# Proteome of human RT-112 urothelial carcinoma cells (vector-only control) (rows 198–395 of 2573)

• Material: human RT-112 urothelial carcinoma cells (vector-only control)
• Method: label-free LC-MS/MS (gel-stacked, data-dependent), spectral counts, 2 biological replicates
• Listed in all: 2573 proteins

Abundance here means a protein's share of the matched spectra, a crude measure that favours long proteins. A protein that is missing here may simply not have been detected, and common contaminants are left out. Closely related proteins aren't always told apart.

| rank | symbol | protein id | protein | abundance (%) |
| --- | --- | --- | --- | --- |
| 198 | DDX6 | P26196 | Probable ATP-dependent RNA helicase DDX6 | 0.091 |
| 199 | STIP1 | P31948 | Stress-induced-phosphoprotein 1 | 0.091 |
| 200 | EIF3B | P55884 | Eukaryotic translation initiation factor 3 subunit B | 0.091 |
| 201 | FH | P07954 | Fumarate hydratase, mitochondrial | 0.091 |
| 202 | SSB | P05455 | Lupus La protein | 0.091 |
| 203 | NPEPPS | P55786 | Puromycin-sensitive aminopeptidase | 0.091 |
| 204 | HEATR1 | Q9H583 | HEAT repeat-containing protein 1 | 0.091 |
| 205 | ILF2 | Q12905 | Interleukin enhancer-binding factor 2 | 0.091 |
| 206 | PPP2R1A | P30153 | Serine/threonine-protein phosphatase 2A 65 kDa regulatory subunit A alpha isoform | 0.091 |
| 207 | CANX | P27824 | Calnexin | 0.091 |
| 208 | GOLGB1 | Q14789 | Golgin subfamily B member 1 | 0.091 |
| 209 | YWHAB | P31946 | 14-3-3 protein beta/alpha | 0.088 |
| 210 | TRIM29 | Q14134 | Tripartite motif-containing protein 29 | 0.088 |
| 211 | UQCRC2 | P22695 | Cytochrome b-c1 complex subunit 2, mitochondrial | 0.088 |
| 212 | PHGDH | O43175 | D-3-phosphoglycerate dehydrogenase | 0.088 |
| 213 | PFN1 | P07737 | Profilin-1 | 0.088 |
| 214 | UQCRC1 | P31930 | Cytochrome b-c1 complex subunit 1, mitochondrial | 0.088 |
| 215 | ESYT1 | Q9BSJ8 | Extended synaptotagmin-1 | 0.088 |
| 216 | CALR | P27797 | Calreticulin | 0.088 |
| 217 | HNRNPM | P52272 | Heterogeneous nuclear ribonucleoprotein M | 0.086 |
| 218 | PUF60 | Q9UHX1 | Poly(U)-binding-splicing factor PUF60 | 0.086 |
| 219 | PDLIM1 | O00151 | PDZ and LIM domain protein 1 | 0.086 |
| 220 | DDX1 | Q92499 | ATP-dependent RNA helicase DDX1 | 0.086 |
| 221 | RANBP2 | P49792 | E3 SUMO-protein ligase RanBP2 | 0.086 |
| 222 | ALDH18A1 | P54886 | Delta-1-pyrroline-5-carboxylate synthase | 0.085 |
| 223 | TPP2 | P29144 | Tripeptidyl-peptidase 2 | 0.085 |
| 224 | MCM3 | P25205 | DNA replication licensing factor MCM3 | 0.085 |
| 225 | PFKP | Q01813 | ATP-dependent 6-phosphofructokinase, platelet type | 0.083 |
| 226 | MCM7 | P33993 | DNA replication licensing factor MCM7 | 0.083 |
| 227 | KIF5B | P33176 | Kinesin-1 heavy chain | 0.083 |
| 228 | YWHAZ | P63104 | 14-3-3 protein zeta/delta | 0.083 |
| 229 | EIF3C | Q99613 | Eukaryotic translation initiation factor 3 subunit C | 0.083 |
| 230 | PSMC3 | P17980 | 26S proteasome regulatory subunit 6A | 0.083 |
| 231 | ACAA1 | P09110 | 3-ketoacyl-CoA thiolase, peroxisomal | 0.083 |
| 232 | SRC | P12931 | Proto-oncogene tyrosine-protein kinase Src | 0.083 |
| 233 | NCAPD2 | Q15021 | Condensin complex subunit 1 | 0.083 |
| 234 | UGGT1 | Q9NYU2 | UDP-glucose:glycoprotein glucosyltransferase 1 | 0.083 |
| 235 | DNM2 | P50570 | Dynamin-2 | 0.083 |
| 236 | CFL1 | P23528 | Cofilin-1 | 0.083 |
| 237 | ITGB1 | P05556 | Integrin beta-1 | 0.083 |
| 238 | DHX15 | O43143 | ATP-dependent RNA helicase DHX15 | 0.083 |
| 239 | PA2G4 | Q9UQ80 | Proliferation-associated protein 2G4 | 0.08 |
| 240 | ARF1 | P84077 | ADP-ribosylation factor 1 | 0.08 |
| 241 | RAB2A | P61019 | Ras-related protein Rab-2A | 0.08 |
| 242 | HNRNPD | Q14103 | Heterogeneous nuclear ribonucleoprotein D0 | 0.08 |
| 243 | PREP | P48147 | Prolyl endopeptidase | 0.08 |
| 244 | RPSA | P08865 | Small ribosomal subunit protein uS2 | 0.08 |
| 245 | EVPL | Q92817 | Envoplakin | 0.08 |
| 246 | PGAM1 | P18669 | Phosphoglycerate mutase 1 | 0.08 |
| 247 | HNRNPF | P52597 | Heterogeneous nuclear ribonucleoprotein F | 0.077 |
| 248 | DPP3 | Q9NY33 | Dipeptidyl peptidase 3 | 0.077 |
| 249 | CSDE1 | O75534 | Cold shock domain-containing protein E1 | 0.077 |
| 250 | FAM120A | Q9NZB2 | Constitutive coactivator of PPAR-gamma-like protein 1 | 0.077 |
| 251 | NDUFS3 | O75489 | NADH dehydrogenase [ubiquinone] iron-sulfur protein 3, mitochondrial | 0.077 |
| 252 | OGDH | Q02218 | 2-oxoglutarate dehydrogenase complex component E1 | 0.077 |
| 253 | PPA1 | Q15181 | Inorganic pyrophosphatase | 0.077 |
| 254 | PPL | O60437 | Periplakin | 0.077 |
| 255 | SHMT2 | P34897 | Serine hydroxymethyltransferase, mitochondrial | 0.077 |
| 256 | PSMD1 | Q99460 | 26S proteasome non-ATPase regulatory subunit 1 | 0.077 |
| 257 | HNRNPH1 | P31943 | Heterogeneous nuclear ribonucleoprotein H | 0.077 |
| 258 | APEX1 | P27695 | DNA repair nuclease/redox regulator APEX1 | 0.077 |
| 259 | SF3A3 | Q12874 | Splicing factor 3A subunit 3 | 0.077 |
| 260 | IPO5 | O00410 | Importin-5 | 0.077 |
| 261 | ARPC2 | O15144 | Actin-related protein 2/3 complex subunit 2 | 0.077 |
| 262 | SUPT16H | Q9Y5B9 | FACT complex subunit SPT16 | 0.077 |
| 263 | FARSB | Q9NSD9 | Phenylalanine--tRNA ligase beta subunit | 0.077 |
| 264 | EEA1 | Q15075 | Early endosome antigen 1 | 0.077 |
| 265 | ARPC1B | O15143 | Actin-related protein 2/3 complex subunit 1B | 0.075 |
| 266 | ACSL3 | O95573 | Fatty acid CoA ligase Acsl3 | 0.075 |
| 267 | PSME1 | Q06323 | Proteasome activator complex subunit 1 | 0.075 |
| 268 | ETFA | P13804 | Electron transfer flavoprotein subunit alpha, mitochondrial | 0.075 |
| 269 | MCM6 | Q14566 | DNA replication licensing factor MCM6 | 0.074 |
| 270 | FDFT1 | P37268 | Squalene synthase | 0.074 |
| 271 | GOT1 | P17174 | Aspartate aminotransferase, cytoplasmic | 0.074 |
| 272 | GALNT2 | Q10471 | Polypeptide N-acetylgalactosaminyltransferase 2 | 0.074 |
| 273 | EIF2S3 | P41091 | Eukaryotic translation initiation factor 2 subunit 3 | 0.074 |
| 274 | GNAI2 | P04899 | Guanine nucleotide-binding protein G(i) subunit alpha-2 | 0.074 |
| 275 | GMPS | P49915 | GMP synthase [glutamine-hydrolyzing] | 0.074 |
| 276 | SLC25A13 | Q9UJS0 | Electrogenic aspartate/glutamate antiporter SLC25A13, mitochondrial | 0.072 |
| 277 | DARS1 | P14868 | Aspartate--tRNA ligase, cytoplasmic | 0.072 |
| 278 | ILVBL | A1L0T0 | 2-hydroxyacyl-CoA lyase 2 | 0.072 |
| 279 | ASCC3 | Q8N3C0 | Activating signal cointegrator 1 complex subunit 3 | 0.072 |
| 280 | COMT | P21964 | Catechol O-methyltransferase | 0.072 |
| 281 | ANXA8 | P13928 | Annexin A8 | 0.072 |
| 282 | PDS5A | Q29RF7 | Sister chromatid cohesion protein PDS5 homolog A | 0.072 |
| 283 | DHRS2 | Q13268 | Dehydrogenase/reductase SDR family member 2, mitochondrial | 0.072 |
| 284 | HNRNPL | P14866 | Heterogeneous nuclear ribonucleoprotein L | 0.072 |
| 285 | IPO4 | Q8TEX9 | Importin-4 | 0.072 |
| 286 | ASPH | Q12797 | Aspartyl/asparaginyl beta-hydroxylase | 0.072 |
| 287 | DDX17 | Q92841 | Probable ATP-dependent RNA helicase DDX17 | 0.072 |
| 288 | SERPINB5 | P36952 | Serpin B5 | 0.072 |
| 289 | GFM1 | Q96RP9 | Elongation factor G, mitochondrial | 0.072 |
| 290 | TAGLN2 | P37802 | Transgelin-2 | 0.072 |
| 291 | PDIA6 | Q15084 | Protein disulfide-isomerase A6 | 0.072 |
| 292 | RAB7A | P51149 | Ras-related protein Rab-7a | 0.072 |
| 293 | VWA8 | A3KMH1 | von Willebrand factor A domain-containing protein 8 | 0.072 |
| 294 | SEPTIN9 | Q9UHD8 | Septin-9 | 0.072 |
| 295 | PRXL2A | Q9BRX8 | Peroxiredoxin-like 2A | 0.072 |
| 296 | GLUD1 | P00367 | Glutamate dehydrogenase 1, mitochondrial | 0.069 |
| 297 | DNM1L | O00429 | Dynamin-1-like protein | 0.069 |
| 298 | EIF4A3 | P38919 | Eukaryotic initiation factor 4A-III | 0.069 |
| 299 | AP2A1 | O95782 | AP-2 complex subunit alpha-1 | 0.069 |
| 300 | HNRNPUL2 | Q1KMD3 | Heterogeneous nuclear ribonucleoprotein U-like protein 2 | 0.069 |
| 301 | ARCN1 | P48444 | Coatomer subunit delta | 0.069 |
| 302 | INF2 | Q27J81 | Inverted formin-2 | 0.069 |
| 303 | SUN2 | Q9UH99 | SUN domain-containing protein 2 | 0.069 |
| 304 | IMPDH2 | P12268 | Inosine-5'-monophosphate dehydrogenase 2 | 0.069 |
| 305 | LTA4H | P09960 | Leukotriene A-4 hydrolase | 0.069 |
| 306 | MAOA | P21397 | Amine oxidase [flavin-containing] A | 0.069 |
| 307 | SMC2 | O95347 | Structural maintenance of chromosomes protein 2 | 0.069 |
| 308 | TARS1 | P26639 | Threonine--tRNA ligase 1, cytoplasmic | 0.069 |
| 309 | ETFB | P38117 | Electron transfer flavoprotein subunit beta | 0.069 |
| 310 | SF3A1 | Q15459 | Splicing factor 3A subunit 1 | 0.069 |
| 311 | PLXNB2 | O15031 | Plexin-B2 | 0.069 |
| 312 | UBR4 | Q5T4S7 | E3 ubiquitin-protein ligase UBR4 | 0.069 |
| 313 | SMC3 | Q9UQE7 | Structural maintenance of chromosomes protein 3 | 0.069 |
| 314 | PSMC2 | P35998 | 26S proteasome regulatory subunit 7 | 0.066 |
| 315 | EIF3E | P60228 | Eukaryotic translation initiation factor 3 subunit E | 0.066 |
| 316 | CTSD | P07339 | Cathepsin D | 0.066 |
| 317 | ILF3 | Q12906 | Interleukin enhancer-binding factor 3 | 0.066 |
| 318 | ACAT2 | Q9BWD1 | Acetyl-CoA acetyltransferase, cytosolic | 0.066 |
| 319 | RAN | P62826 | GTP-binding nuclear protein Ran | 0.066 |
| 320 | ETF1 | P62495 | Eukaryotic peptide chain release factor subunit 1 | 0.066 |
| 321 | DLD | P09622 | Dihydrolipoyl dehydrogenase, mitochondrial | 0.066 |
| 322 | PDXK | O00764 | Pyridoxal kinase | 0.066 |
| 323 | PGM2 | Q96G03 | Phosphopentomutase | 0.066 |
| 324 | RECQL | P46063 | ATP-dependent DNA helicase Q1 | 0.066 |
| 325 | KARS1 | Q15046 | Lysine--tRNA ligase | 0.066 |
| 326 | HCFC1 | P51610 | Host cell factor 1 | 0.066 |
| 327 | AHCY | P23526 | Adenosylhomocysteinase | 0.066 |
| 328 | ACOX1 | Q15067 | Peroxisomal acyl-coenzyme A oxidase 1 | 0.066 |
| 329 | CLIC1 | O00299 | Chloride intracellular channel protein 1 | 0.066 |
| 330 | MTREX | P42285 | Exosome RNA helicase MTR4 | 0.066 |
| 331 | CTNNB1 | P35222 | Catenin beta-1 | 0.066 |
| 332 | YWHAQ | P27348 | 14-3-3 protein theta | 0.066 |
| 333 | EMC1 | Q8N766 | ER membrane protein complex subunit 1 | 0.064 |
| 334 | PLS3 | P13797 | Plastin-3 | 0.063 |
| 335 | PRPF19 | Q9UMS4 | Pre-mRNA-processing factor 19 | 0.063 |
| 336 | CAPG | P40121 | Macrophage-capping protein | 0.063 |
| 337 | RPS12 | P25398 | Small ribosomal subunit protein eS12 | 0.063 |
| 338 | TTLL12 | Q14166 | Tubulin--tyrosine ligase-like protein 12 | 0.063 |
| 339 | AGPS | O00116 | Alkyldihydroxyacetonephosphate synthase, peroxisomal | 0.063 |
| 340 | H2AC7 | P20671 | Histone H2A type 1-D | 0.063 |
| 341 | NDUFS1 | P28331 | NADH-ubiquinone oxidoreductase 75 kDa subunit, mitochondrial | 0.063 |
| 342 | PRPS1 | P60891 | Ribose-phosphate pyrophosphokinase 1 | 0.063 |
| 343 | RAD50 | Q92878 | DNA repair protein RAD50 | 0.063 |
| 344 | TOMM70 | O94826 | Mitochondrial import receptor subunit TOM70 | 0.063 |
| 345 | SSRP1 | Q08945 | FACT complex subunit SSRP1 | 0.063 |
| 346 | USP5 | P45974 | Ubiquitin carboxyl-terminal hydrolase 5 | 0.063 |
| 347 | HNRNPUL1 | Q9BUJ2 | Heterogeneous nuclear ribonucleoprotein U-like protein 1 | 0.063 |
| 348 | EIF3I | Q13347 | Eukaryotic translation initiation factor 3 subunit I | 0.061 |
| 349 | ACADVL | P49748 | Very long-chain specific acyl-CoA dehydrogenase, mitochondrial | 0.061 |
| 350 | HSPE1 | P61604 | 10 kDa heat shock protein, mitochondrial | 0.061 |
| 351 | GFPT1 | Q06210 | Glutamine--fructose-6-phosphate aminotransferase [isomerizing] 1 | 0.061 |
| 352 | RAB1A | P62820 | Ras-related protein Rab-1A | 0.061 |
| 353 | DSP | P15924 | Desmoplakin | 0.061 |
| 354 | NARS1 | O43776 | Asparagine--tRNA ligase, cytoplasmic | 0.061 |
| 355 | CPNE3 | O75131 | Copine-3 | 0.061 |
| 356 | MCCC2 | Q9HCC0 | Methylcrotonoyl-CoA carboxylase beta chain, mitochondrial | 0.061 |
| 357 | AP3B1 | O00203 | AP-3 complex subunit beta-1 | 0.061 |
| 358 | HNRNPR | O43390 | Heterogeneous nuclear ribonucleoprotein R | 0.061 |
| 359 | NPM1 | P06748 | Nucleophosmin | 0.061 |
| 360 | UFL1 | O94874 | E3 UFM1-protein ligase 1 | 0.061 |
| 361 | EIF2S1 | P05198 | Eukaryotic translation initiation factor 2 subunit 1 | 0.061 |
| 362 | RPS2 | P15880 | Small ribosomal subunit protein uS5 | 0.061 |
| 363 | DDX46 | Q7L014 | Probable ATP-dependent RNA helicase DDX46 | 0.061 |
| 364 | LMNB2 | Q03252 | Lamin-B2 | 0.061 |
| 365 | DDX42 | Q86XP3 | ATP-dependent RNA helicase DDX42 | 0.061 |
| 366 | U2SURP | O15042 | U2 snRNP-associated SURP motif-containing protein | 0.061 |
| 367 | RAB14 | P61106 | Ras-related protein Rab-14 | 0.061 |
| 368 | GNB1 | P62873 | Guanine nucleotide-binding protein G(I)/G(S)/G(T) subunit beta-1 | 0.061 |
| 369 | CNOT1 | A5YKK6 | CCR4-NOT transcription complex subunit 1 | 0.061 |
| 370 | CS | O75390 | Citrate synthase, mitochondrial | 0.061 |
| 371 | SDHA | P31040 | Succinate dehydrogenase [ubiquinone] flavoprotein subunit, mitochondrial | 0.061 |
| 372 | OPA1 | O60313 | Dynamin-like GTPase OPA1, mitochondrial | 0.061 |
| 373 | HSD17B10 | Q99714 | 3-hydroxyacyl-CoA dehydrogenase type-2 | 0.061 |
| 374 | GTF2I | P78347 | General transcription factor II-I | 0.058 |
| 375 | SRSF1 | Q07955 | Serine/arginine-rich splicing factor 1 | 0.058 |
| 376 | TALDO1 | P37837 | Transaldolase | 0.058 |
| 377 | PSME2 | Q9UL46 | Proteasome activator complex subunit 2 | 0.058 |
| 378 | STK24 | Q9Y6E0 | Serine/threonine-protein kinase 24 | 0.058 |
| 379 | EIF2A | Q9BY44 | Eukaryotic translation initiation factor 2A | 0.058 |
| 380 | RPL7 | P18124 | Large ribosomal subunit protein uL30 | 0.058 |
| 381 | RPS27A | P62979 | Ubiquitin-ribosomal protein eS31 fusion protein | 0.058 |
| 382 | RPL12 | P30050 | Large ribosomal subunit protein uL11 | 0.058 |
| 383 | CYFIP1 | Q7L576 | Cytoplasmic FMR1-interacting protein 1 | 0.058 |
| 384 | MYO1C | O00159 | Unconventional myosin-Ic | 0.058 |
| 385 | ELAVL1 | Q15717 | ELAV-like protein 1 | 0.058 |
| 386 | VDAC3 | Q9Y277 | Non-selective voltage-gated ion channel VDAC3 | 0.058 |
| 387 | DDOST | P39656 | Dolichyl-diphosphooligosaccharide--protein glycosyltransferase 48 kDa subunit | 0.058 |
| 388 | EHD4 | Q9H223 | EH domain-containing protein 4 | 0.058 |
| 389 | MCM2 | P49736 | DNA replication licensing factor MCM2 | 0.058 |
| 390 | THOC2 | Q8NI27 | THO complex subunit 2 | 0.058 |
| 391 | ACACA | Q13085 | Acetyl-CoA carboxylase 1 | 0.058 |
| 392 | SMC1A | Q14683 | Structural maintenance of chromosomes protein 1A | 0.055 |
| 393 | API5 | Q9BZZ5 | Apoptosis inhibitor 5 | 0.055 |
| 394 | PRDX6 | P30041 | Peroxiredoxin-6 | 0.055 |
| 395 | FBL | P22087 | rRNA 2'-O-methyltransferase fibrillarin | 0.055 |